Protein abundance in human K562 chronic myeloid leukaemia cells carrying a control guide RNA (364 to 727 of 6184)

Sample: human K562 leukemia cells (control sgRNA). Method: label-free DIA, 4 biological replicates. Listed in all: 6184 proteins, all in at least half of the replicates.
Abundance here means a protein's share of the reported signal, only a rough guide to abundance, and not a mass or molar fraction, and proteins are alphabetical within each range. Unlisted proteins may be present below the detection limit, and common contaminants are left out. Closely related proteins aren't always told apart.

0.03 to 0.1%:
gene	protein
ABCF1	ATP-binding cassette sub-family F member 1
ABHD14B	Putative protein-lysine deacylase ABHD14B
ACADM	Medium-chain specific acyl-CoA dehydrogenase, mitochondrial
ACAT2	Acetyl-CoA acetyltransferase, cytosolic
ACO2	Aconitate hydratase, mitochondrial
ACOT13	Acyl-coenzyme A thioesterase 13
ACTR2	Actin-related protein 2
ADH5	Alcohol dehydrogenase class-3
AHNAK	Neuroblast differentiation-associated protein AHNAK
AIFM1	Apoptosis-inducing factor 1, mitochondrial
ALDH1A2	Retinal dehydrogenase 2
ALYREF	THO complex subunit 4
ANP32E	Acidic leucine-rich nuclear phosphoprotein 32 family member E
ANXA11	Annexin A11
ANXA7	Annexin A7
API5	Apoptosis inhibitor 5
ARL8B	ADP-ribosylation factor-like protein 8B
ARPC4	Actin-related protein 2/3 complex subunit 4
ATAD3A	ATPase family AAA domain-containing protein 3A
ATP1A1	Sodium/potassium-transporting ATPase subunit alpha-1
ATP2A2	Sarcoplasmic/endoplasmic reticulum calcium ATPase 2
ATP5F1C	ATP synthase F(1) complex subunit gamma, mitochondrial
ATP5F1D	ATP synthase F(1) complex subunit delta, mitochondrial
ATP5IF1	ATPase inhibitor, mitochondrial
ATP5PB	ATP synthase peripheral stalk subunit b, mitochondrial
BCLAF1	Bcl-2-associated transcription factor 1
BSG	Basigin
BTF3	Transcription factor BTF3
BUB1	Mitotic checkpoint serine/threonine-protein kinase BUB1
BUB3	Mitotic checkpoint protein BUB3
CAD	Multifunctional protein CAD
CAPZA1	F-actin-capping protein subunit alpha-1
CAPZB	F-actin-capping protein subunit beta
CARS1	Cysteine--tRNA ligase, cytoplasmic
CBS	Cystathionine beta-synthase
CBX3	Chromobox protein homolog 3
CCDC47	PAT complex subunit CCDC47
CDC42	Cell division control protein 42 homolog
CDK1	Cyclin-dependent kinase 1
CEP43	Centrosomal protein 43
CIP2A	Protein CIP2A
CLTA	Clathrin light chain A
CMPK1	UMP-CMP kinase
CNTNAP4	Contactin-associated protein-like 4
COPA	Coatomer subunit alpha
COX4I1	Cytochrome c oxidase subunit 4 isoform 1, mitochondrial
DAZAP1	DAZ-associated protein 1
DDOST	Dolichyl-diphosphooligosaccharide--protein glycosyltransferase 48 kDa subunit
DDTL/DDT	D-dopachrome decarboxylase-like protein
DDX3X	ATP-dependent RNA helicase DDX3X
DECR1	2,4-dienoyl-CoA reductase [(3E)-enoyl-CoA-producing], mitochondrial
DHX15	ATP-dependent RNA helicase DHX15
DIAPH1	Protein diaphanous homolog 1
DNAJC8	DnaJ homolog subfamily C member 8
DUT	Deoxyuridine 5'-triphosphate nucleotidohydrolase, mitochondrial
EBNA1BP2	Probable rRNA-processing protein EBP2
ECI1	Enoyl-CoA delta isomerase 1, mitochondrial
EEF1E1	Eukaryotic translation elongation factor 1 epsilon-1
EFTUD2	116 kDa U5 small nuclear ribonucleoprotein component
EIF2S1	Eukaryotic translation initiation factor 2 subunit 1
EIF2S2	Eukaryotic translation initiation factor 2 subunit 2
EIF2S3	Eukaryotic translation initiation factor 2 subunit 3
EIF3B	Eukaryotic translation initiation factor 3 subunit B
EIF3G	Eukaryotic translation initiation factor 3 subunit G
EIF4G1	Eukaryotic translation initiation factor 4 gamma 1
EIF5	Eukaryotic translation initiation factor 5
EIF5B	Eukaryotic translation initiation factor 5B
EIF6	Eukaryotic translation initiation factor 6
EMD	Emerin
ERP29	Endoplasmic reticulum resident protein 29
ESYT1	Extended synaptotagmin-1
ETF1	Eukaryotic peptide chain release factor subunit 1
EZR	Ezrin
FAH	Fumarylacetoacetase
FDXR	NADPH:adrenodoxin oxidoreductase, mitochondrial
FEN1	Flap endonuclease 1
FKBP2	Peptidyl-prolyl cis-trans isomerase FKBP2
FKBP3	Peptidyl-prolyl cis-trans isomerase FKBP3
FKBP4	Peptidyl-prolyl cis-trans isomerase FKBP4
FTH1	Ferritin heavy chain
G3BP1	Ras GTPase-activating protein-binding protein 1
GALK1	Galactokinase
GAR1	H/ACA ribonucleoprotein complex subunit 1
GARS1	Glycine--tRNA ligase
GATD3	Glutamine amidotransferase-like class 1 domain-containing protein 3, mitochondrial
GHITM	Growth hormone-inducible transmembrane protein
GLRX3	Glutaredoxin-3
GLUD1	Glutamate dehydrogenase 1, mitochondrial
GNA13	Guanine nucleotide-binding protein subunit alpha-13
GNAS	Guanine nucleotide-binding protein G(s) subunit alpha isoforms short
GOT1	Aspartate aminotransferase, cytoplasmic
GSR	Glutathione reductase, mitochondrial
GSTK1	Glutathione S-transferase kappa 1
HADHA	Trifunctional enzyme subunit alpha, mitochondrial
HADHB	Trifunctional enzyme subunit beta, mitochondrial
HAT1	Histone acetyltransferase type B catalytic subunit
HMGN1	Non-histone chromosomal protein HMG-14
HNRNPA0	Heterogeneous nuclear ribonucleoprotein A0
HPRT1	Hypoxanthine-guanine phosphoribosyltransferase
IARS1	Isoleucine--tRNA ligase, cytoplasmic
IDH1	Isocitrate dehydrogenase [NADP] cytoplasmic
ILF2	Interleukin enhancer-binding factor 2
IMMT	MICOS complex subunit MIC60
ISYNA1	Inositol-3-phosphate synthase 1
KANK2	KN motif and ankyrin repeat domain-containing protein 2
KARS1	Lysine--tRNA ligase
LARS1	Leucine--tRNA ligase, cytoplasmic
LASP1	LIM and SH3 domain protein 1
LETM1	Mitochondrial proton/calcium exchanger protein
LMAN2	Vesicular integral-membrane protein VIP36
LMNB2	Lamin-B2
LONP1	Lon protease homolog, mitochondrial
LYPLA1	Acyl-protein thioesterase 1
MAP1LC3B2/MAP1LC3B	Microtubule-associated protein 1 light chain 3 beta 2
MAP4	Microtubule-associated protein 4
MAPK1	Mitogen-activated protein kinase 1
MAPK3	Mitogen-activated protein kinase 3
MAPRE1	Microtubule-associated protein RP/EB family member 1
MARCKSL1	MARCKS-related protein
MCM2	DNA replication licensing factor MCM2
MCM4	DNA replication licensing factor MCM4
MCM5	DNA replication licensing factor MCM5
MCM6	DNA replication licensing factor MCM6
MCM7	DNA replication licensing factor MCM7
MCTS1	Malignant T-cell-amplified sequence 1
MPP1	55 kDa erythrocyte membrane protein
MRPL12	Large ribosomal subunit protein bL12m
MT-CO2	Cytochrome c oxidase subunit 2
MTHFD2	Bifunctional methylenetetrahydrofolate dehydrogenase/cyclohydrolase, mitochondrial
MYDGF	Myeloid-derived growth factor
MYH9	Myosin-9
MYL4	Myosin light chain 4
NAA10	N-alpha-acetyltransferase 10
NAP1L1/NAP1L4	Nucleosome assembly protein 1-like 1
NDUFS3	NADH dehydrogenase [ubiquinone] iron-sulfur protein 3, mitochondrial
NME2	Nucleoside diphosphate kinase B
NOP56	Nucleolar protein 56
NUCKS1	Nuclear ubiquitous casein and cyclin-dependent kinase substrate 1
OAT	Ornithine aminotransferase, mitochondrial
OLA1	Obg-like ATPase 1
PCBP2	Poly(rC)-binding protein 2
PCMT1	Protein-L-isoaspartate(D-aspartate) O-methyltransferase
PDAP1	28 kDa heat- and acid-stable phosphoprotein
PFDN1	Prefoldin subunit 1
PFDN2	Prefoldin subunit 2
PFKP	ATP-dependent 6-phosphofructokinase, platelet type
PIK3C3	Phosphatidylinositol 3-kinase catalytic subunit type 3
PMPCA	Mitochondrial-processing peptidase subunit alpha
PNP	Purine nucleoside phosphorylase
POTEB3/POTEC/POTEJ	POTE ankyrin domain family member B3
PPA2	Inorganic pyrophosphatase 2, mitochondrial
PPIL1	Peptidyl-prolyl cis-trans isomerase-like 1
PPP1CC/PPP1CA/PPP1CB	Serine/threonine-protein phosphatase PP1-gamma catalytic subunit
PPP2R1A	Serine/threonine-protein phosphatase 2A 65 kDa regulatory subunit A alpha isoform
PRMT5	Protein arginine N-methyltransferase 5
PRPF19	Pre-mRNA-processing factor 19
PRPF6	Pre-mRNA-processing factor 6
PSAT1	Phosphoserine aminotransferase
PSMA2	Proteasome subunit alpha type-2
PSMA3	Proteasome subunit alpha type-3
PSMB2	Proteasome subunit beta type-2
PSMB5	Proteasome subunit beta type-5
PSMB7	Proteasome subunit beta type-7
PSMC1	26S proteasome regulatory subunit 4
PSMC5	26S proteasome regulatory subunit 8
PSMD12	26S proteasome non-ATPase regulatory subunit 12
PSMD14	26S proteasome non-ATPase regulatory subunit 14
PSMD8	26S proteasome non-ATPase regulatory subunit 8
PSME3	Proteasome activator complex subunit 3
PTMA	Prothymosin alpha
PTPN23	Tyrosine-protein phosphatase non-receptor type 23
PUF60	Poly(U)-binding-splicing factor PUF60
RAB1B	Ras-related protein Rab-1B
RAB27A	Ras-related protein Rab-27A
RAB6A	Ras-related protein Rab-6A
RAB7A	Ras-related protein Rab-7a
RAC2/RAC3/RAC1	Ras-related C3 botulinum toxin substrate 2
RAD23A/RAD23B	UV excision repair protein RAD23 homolog A
RAD23B	UV excision repair protein RAD23 homolog B
RALY	RNA-binding protein Raly
RARS1	Arginine--tRNA ligase, cytoplasmic
RBM39	RNA-binding protein 39
RCC1	Regulator of chromosome condensation
RHOG	Rho-related GTP-binding protein RhoG
RNH1	Ribonuclease inhibitor
RPL37	Large ribosomal subunit protein eL37
RPN2	Dolichyl-diphosphooligosaccharide--protein glycosyltransferase subunit 2
RPS24	Small ribosomal subunit protein eS24
RRP1	Ribosomal RNA processing protein 1 homolog A
RTN3	Reticulon-3
RUVBL1	RuvB-like 1
RUVBL2	RuvB-like 2
SAP18	Histone deacetylase complex subunit SAP18
SARNP	SAP domain-containing ribonucleoprotein
SARS1	Serine--tRNA ligase, cytoplasmic
SCP2	Sterol carrier protein 2
SEC61A1	Protein transport protein Sec61 subunit alpha isoform 1
SEC61B	Protein transport protein Sec61 subunit beta
SERPINB9	Serpin B9
SERPINH1	Serpin H1
SF3B3	Splicing factor 3B subunit 3
SFXN1	Sideroflexin-1
SLC1A5	Neutral amino acid transporter B(0)
SNRNP70	U1 small nuclear ribonucleoprotein 70 kDa
SNRPA1	U2 small nuclear ribonucleoprotein A'
SNRPF	Small nuclear ribonucleoprotein F
SNU13	NHP2-like protein 1
SPCS2	Signal peptidase complex subunit 2
SRM	Spermidine synthase
SRRM2	Serine/arginine repetitive matrix protein 2
STOML2	Stomatin-like protein 2, mitochondrial
TARDBP	TAR DNA-binding protein 43
TCEA1	Transcription elongation factor A protein 1
TFAM	Transcription factor A, mitochondrial
TLN1	Talin-1
TOMM70	Mitochondrial import receptor subunit TOM70
TOP1	DNA topoisomerase 1
TOP2A/TOP2B	DNA topoisomerase 2-alpha
TRA2B	Transformer-2 protein homolog beta
TUT4	Terminal uridylyltransferase 4
TXNDC17	Thioredoxin domain-containing protein 17
TXNDC5	Thioredoxin domain-containing protein 5
U2AF2	Splicing factor U2AF 65 kDa subunit
UBE2K	Ubiquitin-conjugating enzyme E2 K
UBE2M	NEDD8-conjugating enzyme Ubc12
UBR5	E3 ubiquitin-protein ligase UBR5
UQCRC2	Cytochrome b-c1 complex subunit 2, mitochondrial
UQCRFS1	Cytochrome b-c1 complex subunit Rieske, mitochondrial
VARS1	Valine--tRNA ligase
XPNPEP3	Xaa-Pro aminopeptidase 3
XPO1	Exportin-1
YBX3/YBX1/YBX2	Y-box-binding protein 3
YWHAH	14-3-3 protein eta

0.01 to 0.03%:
gene	protein_name
ABCE1	ATP-binding cassette sub-family E member 1
ACP1	Low molecular weight phosphotyrosine protein phosphatase
ADD1	Alpha-adducin
AHSA1	Activator of 90 kDa heat shock protein ATPase homolog 1
AIMP1	Aminoacyl tRNA synthase complex-interacting multifunctional protein 1
AP2B1/AP1B1	AP-2 complex subunit beta
APEX1	DNA repair nuclease/redox regulator APEX1
ATP5F1E/ATP5F1EP2	ATP synthase F(1) complex subunit epsilon, mitochondrial
ATP5ME	ATP synthase F(0) complex subunit e, mitochondrial
BCAP31	B-cell receptor-associated protein 31
BLVRA	Biliverdin reductase A
C1QBP	Complement component 1 Q subcomponent-binding protein, mitochondrial
CAPN1	Calpain-1 catalytic subunit
CAT	Catalase
CCAR2	Cell cycle and apoptosis regulator protein 2
CD63	CD63 antigen
CHCHD3	MICOS complex subunit MIC19
CHD1L	Chromodomain-helicase-DNA-binding protein 1-like
CISD1	CDGSH iron-sulfur domain-containing protein 1
CNBP	CCHC-type zinc finger nucleic acid binding protein
CNDP2	Cytosolic non-specific dipeptidase
CORO1C	Coronin-1C
COTL1	Coactosin-like protein
COX6C	Cytochrome c oxidase subunit 6C
CPSF6	Cleavage and polyadenylation specificity factor subunit 6
CSTB	Cystatin-B
CTH	Cystathionine gamma-lyase
CTSD	Cathepsin D
CTTN	Src substrate cortactin
DDB1	DNA damage-binding protein 1
DDX17	Probable ATP-dependent RNA helicase DDX17
DDX39A	ATP-dependent RNA helicase DDX39A
DKC1	H/ACA ribonucleoprotein complex subunit DKC1
ECH1	Delta(3,5)-Delta(2,4)-dienoyl-CoA isomerase, mitochondrial
EIF3I	Eukaryotic translation initiation factor 3 subunit I
EIF3J	Eukaryotic translation initiation factor 3 subunit J
GCN1	Stalled ribosome sensor GCN1
GLO1	Lactoylglutathione lyase
GNAI3	Guanine nucleotide-binding protein G(i) subunit alpha-3
GSPT1	Eukaryotic peptide chain release factor GTP-binding subunit ERF3A
GSS	Glutathione synthetase
GSTP1	Glutathione S-transferase P
H2AC11/H2AC20/H2AC18/…	Histone H2A type 1
HACD3	Very-long-chain (3R)-3-hydroxyacyl-CoA dehydratase 3
HADH	Hydroxyacyl-coenzyme A dehydrogenase, mitochondrial
HEMGN	Hemogen
HMBS	Porphobilinogen deaminase
HNRNPUL1	Heterogeneous nuclear ribonucleoprotein U-like protein 1
HP1BP3	Heterochromatin protein 1-binding protein 3
IDH3A	Isocitrate dehydrogenase [NAD] subunit alpha, mitochondrial
IK	Protein Red
KPNA2	Importin subunit alpha-1
KRT19	Keratin, type I cytoskeletal 19
LARP1	La-related protein 1
LUC7L2	Putative RNA-binding protein Luc7-like 2
MAGEB2	Melanoma-associated antigen B2
MAT2A	S-adenosylmethionine synthase isoform type-2
MTHFD1	C-1-tetrahydrofolate synthase, cytoplasmic
MYL12B/MYL12A	Myosin regulatory light chain 12B
NANS	N-acetylneuraminate-9-phosphate synthase
NAP1L4	Nucleosome assembly protein 1-like 4
NAT10	RNA cytidine acetyltransferase
NOLC1	Nucleolar and coiled-body phosphoprotein 1
NPEPPS	Puromycin-sensitive aminopeptidase
NUDT5	ADP-sugar pyrophosphatase
OSBP	Oxysterol-binding protein 1
PABPN1	Polyadenylate-binding protein 2
PDCD10	Programmed cell death protein 10
PFKM/PFKL/PFKP	ATP-dependent 6-phosphofructokinase, muscle type
PGAM5	Serine/threonine-protein phosphatase PGAM5, mitochondrial
PGRMC1	Membrane-associated progesterone receptor component 1
PHYKPL	5-phosphohydroxy-L-lysine phospho-lyase
PIAS4	E3 SUMO-protein ligase PIAS4
PPIH	Peptidyl-prolyl cis-trans isomerase H
PRKAG1	5'-AMP-activated protein kinase subunit gamma-1
PRPF8	Pre-mRNA-processing-splicing factor 8
PRPS2/PRPS1	Ribose-phosphate pyrophosphokinase 2
PSMB4	Proteasome subunit beta type-4
PSMC2	26S proteasome regulatory subunit 7
PSMC4	26S proteasome regulatory subunit 6B
PSMD1	26S proteasome non-ATPase regulatory subunit 1
PSMD11	26S proteasome non-ATPase regulatory subunit 11
PSMD2	26S proteasome non-ATPase regulatory subunit 2
PSMD3	26S proteasome non-ATPase regulatory subunit 3
PYCR2	Pyrroline-5-carboxylate reductase 2
RAB14	Ras-related protein Rab-14
RALYL	RNA-binding Raly-like protein
RBBP7	Histone-binding protein RBBP7
REXO2	Oligoribonuclease, mitochondrial
RPA1	Replication protein A 70 kDa DNA-binding subunit
SART3	Spliceosome associated factor 3, U4/U6 recycling protein
SDF2L1	Stromal cell-derived factor 2-like protein 1
SEC22B	Vesicle-trafficking protein SEC22b
SEC24C	Protein transport protein Sec24C
SEPTIN9	Septin-9
SF3A3	Splicing factor 3A subunit 3
SF3B1	Splicing factor 3B subunit 1
SF3B2	Splicing factor 3B subunit 2
SH3BGRL3	SH3 domain-binding glutamic acid-rich-like protein 3
SLC16A1	Monocarboxylate transporter 1
SLC7A5	Large neutral amino acids transporter small subunit 1
SNAP29	Synaptosomal-associated protein 29
SRI	Sorcin
SRP9	Signal recognition particle 9 kDa protein
SRSF10	Serine/arginine-rich splicing factor 10
SRSF6	Serine/arginine-rich splicing factor 6
SSRP1	FACT complex subunit SSRP1
STT3A	Dolichyl-diphosphooligosaccharide--protein glycosyltransferase subunit STT3A
SURF4	Surfeit locus protein 4
SUZ12	Polycomb protein SUZ12
THRAP3	Thyroid hormone receptor-associated protein 3
TIMM44	Mitochondrial import inner membrane translocase subunit TIM44
TMEM109	Voltage-gated monoatomic cation channel TMEM109
TMPO	Lamina-associated polypeptide 2, isoform alpha
TMX1	Thioredoxin-related transmembrane protein 1
TNPO1	Transportin-1
TNPO2	Transportin-2
TPM4	Tropomyosin alpha-4 chain
TPT1	Translationally-controlled tumor protein
TSN	Translin
TXNDC12	Thioredoxin domain-containing protein 12
TXNL1	Thioredoxin-like protein 1
UAP1	UDP-N-acetylhexosamine pyrophosphorylase
UQCRC1	Cytochrome b-c1 complex subunit 1, mitochondrial
USP14	Ubiquitin carboxyl-terminal hydrolase 14
UTP20	Small subunit processome component 20 homolog
VPS26A	Vacuolar protein sorting-associated protein 26A
VPS35	Vacuolar protein sorting-associated protein 35
VRK1	Serine/threonine-protein kinase VRK1
WDR1	WD repeat-containing protein 1
WDR77	Methylosome protein WDR77